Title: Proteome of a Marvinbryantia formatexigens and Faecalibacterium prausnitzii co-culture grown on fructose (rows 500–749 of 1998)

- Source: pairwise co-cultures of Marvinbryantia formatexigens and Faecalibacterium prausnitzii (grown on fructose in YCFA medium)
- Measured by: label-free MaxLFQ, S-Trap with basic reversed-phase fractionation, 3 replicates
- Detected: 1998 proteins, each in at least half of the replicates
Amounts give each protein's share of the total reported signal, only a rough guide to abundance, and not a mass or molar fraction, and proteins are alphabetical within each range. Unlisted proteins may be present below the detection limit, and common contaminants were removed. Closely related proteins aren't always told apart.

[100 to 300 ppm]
EET58156.1 (sodium ion-translocating decarboxylase, beta subunit) from Marvinbryantia formatexigens; EET58213.1 (translation initiation factor IF-2, partial) from Marvinbryantia formatexigens; EET58229.1 (basic membrane protein) from Marvinbryantia formatexigens; EET58235.1 (translation elongation factor P) from Marvinbryantia formatexigens; EET58236.1 (Creatinase) from Marvinbryantia formatexigens; EET58271.1 (phosphoglucosamine mutase, partial) from Marvinbryantia formatexigens; EET58400.1 (ribosomal protein S6) from Marvinbryantia formatexigens; EET58415.1 (Phosphofructokinase) from Marvinbryantia formatexigens; EET58417.1 (DNA-binding protein, YbaB/EbfC family) from Marvinbryantia formatexigens; EET58513.1 (3-deoxy-7-phosphoheptulonate synthase) from Marvinbryantia formatexigens; EET58556.1 (dihydropteroate synthase) from Marvinbryantia formatexigens; EET58758.1 (Hsp90 protein) from Marvinbryantia formatexigens; EET58887.1 (serine--tRNA ligase) from Marvinbryantia formatexigens; EET59004.1 (conserved hypothetical protein TIGR03905) from Marvinbryantia formatexigens; EET59161.1 (hypothetical protein BRYFOR_08875) from Marvinbryantia formatexigens; EET59256.1 (glycogen/starch synthase, ADP-glucose type) from Marvinbryantia formatexigens; EET59263.1 (Fe-S iron-sulfur cluster assembly protein, NifU family) from Marvinbryantia formatexigens; EET59376.1 (phenylalanine--tRNA ligase, beta subunit) from Marvinbryantia formatexigens; EET59387.1 (kinase, PfkB family) from Marvinbryantia formatexigens; EET59399.1 (acetolactate synthase, small subunit) from Marvinbryantia formatexigens; EET59507.1 (putative homoserine kinase) from Marvinbryantia formatexigens; EET59508.1 (homoserine dehydrogenase) from Marvinbryantia formatexigens; EET59514.1 (preprotein translocase, SecA subunit) from Marvinbryantia formatexigens.
EET59552.1 (hypothetical protein BRYFOR_08408) from Marvinbryantia formatexigens; EET59558.1 (toxic anion resistance protein TelA) from Marvinbryantia formatexigens; EET59599.1 (ribose-5-phosphate isomerase B) from Marvinbryantia formatexigens; EET59603.1 (proline--tRNA ligase) from Marvinbryantia formatexigens; EET59606.1 (receptor family ligand-binding protein) from Marvinbryantia formatexigens; EET59618.1 (sortase B signal domain, QVPTGV class) from Marvinbryantia formatexigens; EET59775.1 (cysteine--tRNA ligase) from Marvinbryantia formatexigens; EET59791.1 (carbohydrate kinase, FGGY family protein) from Marvinbryantia formatexigens; EET59792.1 (L-arabinose isomerase) from Marvinbryantia formatexigens; EET59807.1 (YqeY-like protein) from Marvinbryantia formatexigens; EET59895.1 (phosphoribosylamine--glycine ligase) from Marvinbryantia formatexigens; EET59896.1 (hypothetical protein BRYFOR_08019) from Marvinbryantia formatexigens; EET59899.1 (hypothetical protein BRYFOR_08022) from Marvinbryantia formatexigens; EET59930.1 (transcription termination/antitermination factor NusG) from Marvinbryantia formatexigens; EET60014.1 (glycine--tRNA ligase) from Marvinbryantia formatexigens; EET60021.1 (purine nucleoside phosphorylase) from Marvinbryantia formatexigens; EET60034.1 (DNA-directed RNA polymerase, beta' subunit) from Marvinbryantia formatexigens; EET60042.1 (peptide deformylase) from Marvinbryantia formatexigens; EET60083.1 (aspartate--tRNA ligase) from Marvinbryantia formatexigens; EET60123.1 (preprotein translocase, SecY subunit) from Marvinbryantia formatexigens; EET60176.1 (ribosomal protein S20) from Marvinbryantia formatexigens; EET60219.1 (response regulator receiver domain protein) from Marvinbryantia formatexigens; EET60581.1 (2-C-methyl-D-erythritol 4-phosphate cytidylyltransferase) from Marvinbryantia formatexigens.
EET60598.1 (putative rod shape-determining protein Mbl) from Marvinbryantia formatexigens; EET60660.1 (dTDP-glucose 4,6-dehydratase) from Marvinbryantia formatexigens; EET60673.1 (MTA/SAH nucleosidase) from Marvinbryantia formatexigens; EET60705.1 (hypothetical protein BRYFOR_07167) from Marvinbryantia formatexigens; EET60707.1 (propanediol utilization protein PduL) from Marvinbryantia formatexigens; EET60746.1 (glycosyl hydrolase family 3 N-terminal domain protein) from Marvinbryantia formatexigens; EET60823.1 (hypothetical protein BRYFOR_07286) from Marvinbryantia formatexigens; EET60909.1 (trypsin) from Marvinbryantia formatexigens; EET60949.1 (RecA protein) from Marvinbryantia formatexigens; EET60953.1 (oxidoreductase, NAD-binding domain protein) from Marvinbryantia formatexigens; EET60968.1 (dipeptidase PepV) from Marvinbryantia formatexigens; EET61014.1 (phosphoserine transaminase) from Marvinbryantia formatexigens; EET61015.1 (4-phosphoerythronate dehydrogenase) from Marvinbryantia formatexigens; EET61052.1 (DAK2 domain fusion protein YloV) from Marvinbryantia formatexigens; EET61054.1 (hypothetical protein BRYFOR_07122) from Marvinbryantia formatexigens; EET61097.1 (CobW/P47K family protein) from Marvinbryantia formatexigens; EET61100.1 (nitroreductase family protein) from Marvinbryantia formatexigens; EET61119.1 (6-phosphofructokinase) from Marvinbryantia formatexigens; EET61125.1 (hypothetical protein BRYFOR_06770) from Marvinbryantia formatexigens; EET61126.1 (ornithine carbamoyltransferase) from Marvinbryantia formatexigens; EET61130.1 (transcription elongation factor GreA) from Marvinbryantia formatexigens; EET61434.1 (nitrite/sulfite reductase ferredoxin domain protein) from Marvinbryantia formatexigens; EET61451.1 (ABC transporter, ATP-binding protein) from Marvinbryantia formatexigens.
EET61454.1 (carbamoyl-phosphate synthase, large subunit) from Marvinbryantia formatexigens; EET61663.1 (hypothetical protein BRYFOR_06346) from Marvinbryantia formatexigens; EET61672.1 (CO dehydrogenase/acetyl-CoA synthase delta subunit) from Marvinbryantia formatexigens; EET61673.1 (corrinoid/iron-sulfur protein small subunit) from Marvinbryantia formatexigens; EET61699.1 (hypothetical protein BRYFOR_06382) from Marvinbryantia formatexigens; EET61767.1 (competence/damage-inducible domain protein CinA) from Marvinbryantia formatexigens; EET61852.1 (adenylosuccinate synthase) from Marvinbryantia formatexigens; EET61917.1 (threonine--tRNA ligase) from Marvinbryantia formatexigens; EET61925.1 (translation initiation factor IF-3) from Marvinbryantia formatexigens; EET61927.1 (ribosomal protein L20) from Marvinbryantia formatexigens; EET62080.1 (thioredoxin) from Marvinbryantia formatexigens; EET62150.1 (hypothetical protein BRYFOR_05814) from Marvinbryantia formatexigens; EET62165.1 (methionine adenosyltransferase) from Marvinbryantia formatexigens; EET62203.1 (ABC transporter, substrate-binding protein, family 5) from Marvinbryantia formatexigens; EET62222.1 (EDD domain protein, DegV family) from Marvinbryantia formatexigens; EET62351.1 (putative Glutamate-1-semialdehyde 2,1-aminomutase) from Marvinbryantia formatexigens; EET62370.1 (hypothetical protein BRYFOR_05403) from Marvinbryantia formatexigens; EET62499.1 (alpha amylase, catalytic domain protein) from Marvinbryantia formatexigens; EET62513.1 (export membrane protein SecD) from Marvinbryantia formatexigens; EET62518.1 (response regulator receiver domain protein) from Marvinbryantia formatexigens; EET62520.1 (hypothetical protein BRYFOR_05555) from Marvinbryantia formatexigens; EET62521.1 (hypothetical protein BRYFOR_05556) from Marvinbryantia formatexigens; EET62533.1 (carbamate kinase) from Marvinbryantia formatexigens.
EET62597.1 (hypothetical protein BRYFOR_05632) from Marvinbryantia formatexigens; EET62600.1 (ATP synthase F1, gamma subunit) from Marvinbryantia formatexigens; EET62623.1 (ABC transporter, permease protein) from Marvinbryantia formatexigens; EET62640.1 (hypothetical protein BRYFOR_05675) from Marvinbryantia formatexigens; EET62664.1 (arabinose-binding protein) from Marvinbryantia formatexigens; EET62671.1 ([acyl-carrier-protein] S-malonyltransferase) from Marvinbryantia formatexigens; EET62676.1 (acetyl-CoA carboxylase, biotin carboxylase subunit) from Marvinbryantia formatexigens; EET62677.1 (acetyl-CoA carboxylase, carboxyl transferase, beta subunit) from Marvinbryantia formatexigens; EET62678.1 (acetyl-CoA carboxylase, carboxyl transferase, alpha subunit) from Marvinbryantia formatexigens; EET62718.1 (peptidase T) from Marvinbryantia formatexigens; EET62752.1 (alpha amylase, catalytic domain protein) from Marvinbryantia formatexigens; EET62808.1 (mannonate dehydratase) from Marvinbryantia formatexigens; EET62819.1 (mannitol dehydrogenase domain protein) from Marvinbryantia formatexigens; EET62820.1 (kinase, PfkB family) from Marvinbryantia formatexigens; EET62833.1 (hypothetical protein BRYFOR_05184) from Marvinbryantia formatexigens; EET62888.1 (SH3 domain protein) from Marvinbryantia formatexigens; EET62893.1 (aminopeptidase I zinc metalloprotease (M18)) from Marvinbryantia formatexigens; EET62895.1 (phosphoribosylformylglycinamidine synthase) from Marvinbryantia formatexigens; EET62896.1 (hypothetical protein BRYFOR_05247) from Marvinbryantia formatexigens; EET62963.1 (trigger factor) from Marvinbryantia formatexigens; WP_005928402.1 (peptide chain release factor 3) from Faecalibacterium prausnitzii; WP_005928410.1 (PDZ domain-containing protein) from Faecalibacterium prausnitzii; WP_005928429.1 (3-deoxy-7-phosphoheptulonate synthase) from Faecalibacterium prausnitzii.
WP_005928475.1 (aminotransferase class I/II-fold pyridoxal phosphate-dependent enzyme) from Faecalibacterium prausnitzii; WP_005928905.1 (hypothetical protein) from Faecalibacterium prausnitzii; WP_005929072.1 (magnesium transporter) from Faecalibacterium prausnitzii; WP_005929155.1 (YidC/Oxa1 family membrane protein insertase) from Faecalibacterium prausnitzii; WP_005929169.1 (16S rRNA (guanine(527)-N(7))-methyltransferase RsmG) from Faecalibacterium prausnitzii; WP_005929264.1 (HU family DNA-binding protein) from Faecalibacterium prausnitzii; WP_005929272.1 (dihydroorotate dehydrogenase) from Faecalibacterium prausnitzii; WP_005929274.1 (dihydroorotate dehydrogenase electron transfer subunit) from Faecalibacterium prausnitzii; WP_005929278.1 (dihydroorotase) from Faecalibacterium prausnitzii; WP_005929308.1 ((d)CMP kinase) from Faecalibacterium prausnitzii; WP_005929348.1 (ketol-acid reductoisomerase) from Faecalibacterium prausnitzii; WP_005929611.1 (histidine phosphatase family protein) from Faecalibacterium prausnitzii; WP_005929631.1 (hypothetical protein) from Faecalibacterium prausnitzii; WP_005929718.1 (hypothetical protein) from Faecalibacterium prausnitzii; WP_005930023.1 (phosphoglucosamine mutase) from Faecalibacterium prausnitzii; WP_005930069.1 (16S rRNA (cytosine(1402)-N(4))-methyltransferase RsmH) from Faecalibacterium prausnitzii; WP_005930078.1 (16S rRNA (guanine(966)-N(2))-methyltransferase RsmD) from Faecalibacterium prausnitzii; WP_005930099.1 (cysteine--tRNA ligase) from Faecalibacterium prausnitzii; WP_005930131.1 (SPFH domain-containing protein) from Faecalibacterium prausnitzii; WP_005930172.1 (hypothetical protein) from Faecalibacterium prausnitzii; WP_005930202.1 (RNA polymerase sigma factor) from Faecalibacterium prausnitzii; WP_005930258.1 (ATP synthase F1 subunit epsilon) from Faecalibacterium prausnitzii; WP_005930275.1 (F0F1 ATP synthase subunit B) from Faecalibacterium prausnitzii.
WP_005930955.1 (transglutaminase domain-containing protein) from Faecalibacterium prausnitzii; WP_005930991.1 (thymidine phosphorylase) from Faecalibacterium prausnitzii; WP_005931044.1 (phosphopentomutase) from Faecalibacterium prausnitzii; WP_005931440.1 (gluconate 5-dehydrogenase) from Faecalibacterium prausnitzii; WP_005931468.1 (altronate dehydratase) from Faecalibacterium prausnitzii; WP_005931764.1 (bifunctional phosphopantothenoylcysteine decarboxylase/phosphopantothenate--cysteine ligase CoaBC) from Faecalibacterium prausnitzii; WP_005931869.1 (ribonuclease J) from Faecalibacterium prausnitzii; WP_005931895.1 (MOSC domain-containing protein) from Faecalibacterium prausnitzii; WP_005931904.1 (molybdopterin-binding protein) from Faecalibacterium prausnitzii; WP_005931919.1 (hypothetical protein) from Faecalibacterium prausnitzii; WP_005931966.1 (bifunctional 5,10-methylenetetrahydrofolate dehydrogenase/5,10-methenyltetrahydrofolate cyclohydrolase) from Faecalibacterium prausnitzii; WP_005932123.1 (glutamine--fructose-6-phosphate transaminase (isomerizing)) from Faecalibacterium prausnitzii; WP_005932162.1 (HlyD family efflux transporter periplasmic adaptor subunit) from Faecalibacterium prausnitzii; WP_005932200.1 (phosphoribosylamine--glycine ligase) from Faecalibacterium prausnitzii; WP_005932217.1 (CdaR family transcriptional regulator) from Faecalibacterium prausnitzii; WP_005932279.1 (aldose 1-epimerase family protein) from Faecalibacterium prausnitzii; WP_005932320.1 (YhcH/YjgK/YiaL family protein) from Faecalibacterium prausnitzii; WP_005932368.1 (methylglyoxal synthase) from Faecalibacterium prausnitzii; WP_005932387.1 (hypothetical protein) from Faecalibacterium prausnitzii; WP_005932693.1 (peptide deformylase) from Faecalibacterium prausnitzii; WP_005932709.1 (hypothetical protein) from Faecalibacterium prausnitzii; WP_005932710.1 (C1 family peptidase) from Faecalibacterium prausnitzii; WP_005932740.1 (pantetheine-phosphate adenylyltransferase) from Faecalibacterium prausnitzii.
WP_005932877.1 (Hsp33 family molecular chaperone HslO) from Faecalibacterium prausnitzii; WP_005932884.1 (RdgB/HAM1 family non-canonical purine NTP pyrophosphatase) from Faecalibacterium prausnitzii; WP_005932907.1 (hypothetical protein) from Faecalibacterium prausnitzii; WP_005932913.1 (tRNA 4-thiouridine(8) synthase ThiI) from Faecalibacterium prausnitzii; WP_005932916.1 (preprotein translocase subunit SecA) from Faecalibacterium prausnitzii; WP_005932926.1 (DegV family protein) from Faecalibacterium prausnitzii; WP_005932955.1 (aminoglycoside phosphotransferase family protein) from Faecalibacterium prausnitzii; WP_005932968.1 (saccharopine dehydrogenase family protein) from Faecalibacterium prausnitzii; WP_005932969.1 (agmatinase) from Faecalibacterium prausnitzii; WP_005933151.1 (GntR family transcriptional regulator) from Faecalibacterium prausnitzii; WP_005933369.1 (alpha-hydroxy-acid oxidizing protein) from Faecalibacterium prausnitzii; WP_005933461.1 (RNA-binding S4 domain-containing protein) from Faecalibacterium prausnitzii; WP_005933700.1 (Asp23/Gls24 family envelope stress response protein) from Faecalibacterium prausnitzii; WP_005933702.1 (transcription antitermination factor NusB) from Faecalibacterium prausnitzii; WP_005934206.1 (ACT domain-containing protein) from Faecalibacterium prausnitzii; WP_005934242.1 (Gfo/Idh/MocA family oxidoreductase) from Faecalibacterium prausnitzii; WP_005934249.1 (sugar phosphate isomerase/epimerase) from Faecalibacterium prausnitzii; WP_005934353.1 (ribosome biogenesis GTPase YlqF) from Faecalibacterium prausnitzii; WP_005934384.1 (DNA mismatch repair protein MutS) from Faecalibacterium prausnitzii; WP_005934429.1 (N-acetylneuraminate lyase) from Faecalibacterium prausnitzii; WP_005934477.1 (6-phosphofructokinase) from Faecalibacterium prausnitzii; WP_005934483.1 (DUF1846 domain-containing protein) from Faecalibacterium prausnitzii; WP_005934513.1 (alpha/beta hydrolase) from Faecalibacterium prausnitzii.
WP_005934605.1 (pectinesterase) from Faecalibacterium prausnitzii; WP_005934618.1 (TIGR01440 family protein) from Faecalibacterium prausnitzii; WP_005934620.1 (YggS family pyridoxal phosphate-dependent enzyme) from Faecalibacterium prausnitzii; WP_005934623.1 (ABC transporter ATP-binding protein) from Faecalibacterium prausnitzii; WP_005934646.1 (twin-arginine translocase TatA/TatE family subunit) from Faecalibacterium prausnitzii; WP_005934650.1 (DJ-1/PfpI family protein) from Faecalibacterium prausnitzii; WP_005934701.1 (response regulator transcription factor) from Faecalibacterium prausnitzii; WP_005934705.1 (5'-methylthioadenosine/adenosylhomocysteine nucleosidase) from Faecalibacterium prausnitzii; WP_005934712.1 (tRNA (guanosine(46)-N7)-methyltransferase TrmB) from Faecalibacterium prausnitzii; WP_005934750.1 (flavodoxin) from Faecalibacterium prausnitzii; WP_005934819.1 (MFS transporter) from Faecalibacterium prausnitzii; WP_005934826.1 (NAD(P)/FAD-dependent oxidoreductase) from Faecalibacterium prausnitzii; WP_005934879.1 (aspartate--ammonia ligase) from Faecalibacterium prausnitzii; WP_005934899.1 (type I methionyl aminopeptidase) from Faecalibacterium prausnitzii; WP_005934901.1 (preprotein translocase subunit SecY) from Faecalibacterium prausnitzii; WP_005934912.1 (50S ribosomal protein L29) from Faecalibacterium prausnitzii; WP_005934972.1 (pyruvate formate lyase-activating protein) from Faecalibacterium prausnitzii; WP_005935024.1 (hypothetical protein) from Faecalibacterium prausnitzii; WP_005935167.1 (hypothetical protein) from Faecalibacterium prausnitzii; WP_005935175.1 (DegV family protein) from Faecalibacterium prausnitzii; WP_005935201.1 (bifunctional folylpolyglutamate synthase/dihydrofolate synthase) from Faecalibacterium prausnitzii; WP_005935435.1 (hypothetical protein) from Faecalibacterium prausnitzii; WP_005935452.1 (hypothetical protein) from Faecalibacterium prausnitzii.
WP_005935533.1 (ribonuclease III) from Faecalibacterium prausnitzii; WP_005935679.1 (glycogen/starch/alpha-glucan family phosphorylase) from Faecalibacterium prausnitzii; WP_005935899.1 (cell division protein FtsK) from Faecalibacterium prausnitzii; WP_005936485.1 (glycosyltransferase family 2 protein) from Faecalibacterium prausnitzii; WP_005936506.1 (6-phosphofructokinase) from Faecalibacterium prausnitzii; WP_035393175.1 (1-acyl-sn-glycerol-3-phosphate acyltransferase) from Faecalibacterium prausnitzii; WP_035393178.1 (transketolase) from Faecalibacterium prausnitzii; WP_035393208.1 (acetylornithine/succinylornithine family transaminase) from Faecalibacterium prausnitzii; WP_035393258.1 (putative manganese-dependent inorganic diphosphatase) from Faecalibacterium prausnitzii; WP_035393384.1 (flavodoxin family protein) from Faecalibacterium prausnitzii; WP_035393566.1 (DeoR/GlpR transcriptional regulator) from Faecalibacterium prausnitzii; WP_035393587.1 (molecular chaperone HtpG) from Faecalibacterium prausnitzii; WP_035393685.1 (D-alanine--D-alanine ligase) from Faecalibacterium prausnitzii; WP_035393763.1 (hypothetical protein) from Faecalibacterium prausnitzii; WP_035393994.1 (adenylosuccinate lyase) from Faecalibacterium prausnitzii; WP_035394034.1 (rRNA pseudouridine synthase) from Faecalibacterium prausnitzii; WP_035394052.1 (radical SAM protein) from Faecalibacterium prausnitzii; WP_035394158.1 (glycosidase) from Faecalibacterium prausnitzii; WP_035394227.1 (YicC family protein) from Faecalibacterium prausnitzii; WP_035394253.1 (amidohydrolase) from Faecalibacterium prausnitzii; WP_035394393.1 (di-trans,poly-cis-decaprenylcistransferase) from Faecalibacterium prausnitzii; WP_035394473.1 (alpha-glucosidase) from Faecalibacterium prausnitzii; WP_035394613.1 (response regulator transcription factor) from Faecalibacterium prausnitzii.
WP_035394851.1 (antibiotic biosynthesis monooxygenase) from Faecalibacterium prausnitzii; WP_035394861.1 (hypothetical protein) from Faecalibacterium prausnitzii; WP_035394990.1 (U32 family peptidase) from Faecalibacterium prausnitzii; WP_035395010.1 (DegV family protein) from Faecalibacterium prausnitzii; WP_035395067.1 (ATP-dependent chaperone ClpB) from Faecalibacterium prausnitzii; WP_050762818.1 (amino acid ABC transporter ATP-binding protein) from Faecalibacterium prausnitzii; WP_082210803.1 (PFL family protein) from Faecalibacterium prausnitzii; WP_082210810.1 (trigger factor) from Faecalibacterium prausnitzii; WP_097771883.1 (CTP synthase) from Faecalibacterium prausnitzii; WP_097771969.1 (polyprenyl synthetase family protein) from Faecalibacterium prausnitzii; WP_097773091.1 (DNA polymerase III subunit beta) from Faecalibacterium prausnitzii; WP_097773188.1 (nucleotide exchange factor GrpE) from Faecalibacterium prausnitzii; WP_098923798.1 (ATP synthase F1 subunit gamma) from Faecalibacterium prausnitzii; WP_098924759.1 (ABC transporter permease) from Faecalibacterium prausnitzii; WP_099357181.1 (threonine synthase) from Faecalibacterium prausnitzii; WP_099357187.1 (uracil-xanthine permease) from Faecalibacterium prausnitzii; WP_099357217.1 (ABC transporter permease) from Faecalibacterium prausnitzii; WP_099357279.1 (molecular chaperone DnaK) from Faecalibacterium prausnitzii; WP_147585142.1 (aspartate kinase) from Faecalibacterium prausnitzii; WP_147585143.1 (glutamate synthase large subunit) from Faecalibacterium prausnitzii.